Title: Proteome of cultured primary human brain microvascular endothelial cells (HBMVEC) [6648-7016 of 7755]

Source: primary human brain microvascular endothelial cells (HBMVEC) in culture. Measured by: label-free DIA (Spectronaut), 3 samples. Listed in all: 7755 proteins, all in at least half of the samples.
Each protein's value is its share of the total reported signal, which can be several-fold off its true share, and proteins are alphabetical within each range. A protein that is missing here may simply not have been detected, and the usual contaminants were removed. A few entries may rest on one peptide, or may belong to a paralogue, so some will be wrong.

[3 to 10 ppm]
ABCC10; ABCG2; ACAD11; AGGF1; AJUBA; ALG10/ALG10B; ALKBH8; ANGEL2; ANGPTL2; ANKIB1.
ANKRD40; ANO8; ANTXR1; AP3M2; APC; APLF; APOL1; APPBP2; ARID3B; ARK2N.
ARMCX4; ASPHD2; ASXL2; ATG2A; ATG4C; ATL1; ATN1; ATP7A; AZI2; B3GNT2.
B4GALT5; BAALC; BCHE; BICRA; C2CD2L; C3orf38; C6orf89; CA2; CARD10; CASTOR2.
CCDC186; CCDC32; CCND3; CD164; CD40; CDC25C; CDH11; CDKN1B; CENPK; CENPT.
CEP135; CEP350; CEP97; CERS6; CFAP36; CFAP410; CFAP74; CFI; CIBAR1; CLIC2.
COA1; COL6A3; COL8A1; CRACR2A; CUL7; CXCR4; CYP1A1; CYP27A1; DCAF10; DCBLD2.
DEF6; DENND5B; DENND6A; DHX34; DHX35; DHX40; DIPK2B; DKK3; DNAAF2; DNAJC15.
DNAJC6; DPF3; DPH1; DUS1L; DVL1/DVL1P1; EAF2/EAF1; EEF1AKMT4/EEF1AKMT4-ECE2; EFCC1; EMSY; ENPP2.
EPHX4; ESM1; ESS2; F13A1; FAM118A; FAM219B; FAM3A; FAM83D; FANCD2; FBXL15.
FCHSD2; FECH; FERRY3; FLVCR1; FMNL1; FOXC2; FOXO3; FOXP1; FOXP4; GALNS.
GARRE1; GDPD1; GFOD1; GIGYF1; GIMAP5; GK; GMNN; GNB1L; GNG2; GNPTAB.
GPATCH2; GPCPD1; GTPBP3; HBEGF; HDAC3; HHEX; HMCES; HOPX; HOXA5; HOXB4.
HOXB8/HOXC8; HPS5; HPSE2; ICOSLG; IFIH1; IFIT1; IFT46; INCENP; IQSEC1; IRAK2.
IRF6; ITGB1BP1; JAG1; KCTD3; KDM4B; KDM5A; KHNYN; KIF18B; KIF26A; KLHDC10.
L1RE1; L3MBTL3; LAMB3; LATS1; LDB2; LETMD1; LIAT1; LMBR1; LMF1; LRP6.
LY96; MAP1LC3A; MAPK12; MARF1; MASTL; MAU2; MAZ; MBIP; MBOAT2; MCL1.
MED13L; MED4; MED7; MEIS1; MGP; MIS18A; MKLN1; MMAA; MND1; MPV17.
MSL3; MTF2; MTFR2; MTIF3; MTSS2; MYO9A; MYORG; N4BP3; NANP; NCAPD3.
NDUFAF6; NFRKB; NFX1; NFXL1; NFYA; NINJ1; NLGN4X/NLGN1/NLGN4Y/…; NLRX1; NOTCH2; NOTCH4.
NPHP3; NPRL3; NR2C1; NR2C2AP; NR2F6; NRDE2; NSUN5; OCLN; ODC1; OR13C7/OR13C6P.
ORC6; OSBPL2; OTULINL; PAG1; PAGR1; PARD3; PARP2; PARS2; PATZ1; PAXIP1.
PCGF6; PCIF1; PDSS2; PERP; PHLDA3; PIGBOS1; PIKFYVE; PLCD3; PLEK2; PLEKHG4.
PLPP2; PMS1; PMS2P11; PNPLA8; POLR1H; POLR3G; POLR3H; POMGNT1; PPP1R37; PPP1R3D.
PRKCE; PRMT7; PRND; PTCD1; PTEN; PTER; PTPRJ; PTS; PXMP2; PXMP4.
QSER1; R3HDM1; RAI1; RBMS3; RCHY1; REEP4; RELB; RFXAP; RGCC; RGPD5.
RIMS2; RNF10; RNF138; RNF144B; RNPC3; RP9; RSAD1; RSBN1L; RTN2; SAMD9L.
SAP30; SBF2; SCYL3; SDC4; SDR39U1; SECISBP2L; SESN1; SFXN2; SGF29; SH2B3.
SH3BP1; SH3TC1; SIGIRR; SIPA1L1; SLC16A7; SLC25A19; SLC35C2; SLC35D2; SLC39A11; SLC43A3.
SLC7A11; SLC7A6OS; SNRNP35; SOWAHC; SPATA33; SPINDOC; SPRY4; SSH2; ST7; STEAP2.
STN1; STS; SUPT20H; SURF2; SYN3; TAF12; TANGO6; TARBP1; TBC1D1; TBC1D22B.
TBC1D7; TBX3; TCF3; TCTN3; TDG; TDRKH; TENT4B; TGFBI; THBD; TM7SF2.
TMEM163; TMEM164; TMEM223; TMEM9; TMLHE; TMTC4; TNFRSF1A; TNFRSF6B; TOX2; TP53.
TPCN1; TRIM23; TRPM4; TSC22D3; TSTD1; TTC17; TTC33; TYK2; UBE3B; UBR3.
UMAD1; URGCP; USP33; USP34; VPS13D; WDR45; WDR62; WWC3; WWP1; YJU2B.
ZBTB21; ZBTB9; ZDHHC21; ZER1; ZFAND5; ZFHX3; ZFYVE9; ZKSCAN1; ZNF106; ZNF280D.
ZNF451; ZNF629; ZNF687; ZNF792; ZNG1B/ZNG1A; ZNHIT6; ZSCAN18.

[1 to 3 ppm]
SPHK2; UBE2E3.